**Fjoh_3907 Nickel-dependent hydrogenase, large subunit in Flavobacterium johnsoniae**

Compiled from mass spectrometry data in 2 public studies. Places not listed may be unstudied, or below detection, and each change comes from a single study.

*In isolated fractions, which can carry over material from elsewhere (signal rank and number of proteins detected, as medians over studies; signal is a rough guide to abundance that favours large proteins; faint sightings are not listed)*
cultured cells, soluble fraction | #50 of 2400 (1 study)
cultured cells, membranes | #110 of 1800 (1 study)
cultured cells, culture medium | #210 of 1200 (1 study)
cultured cells, outer membrane | #330 of 1800 (1 study)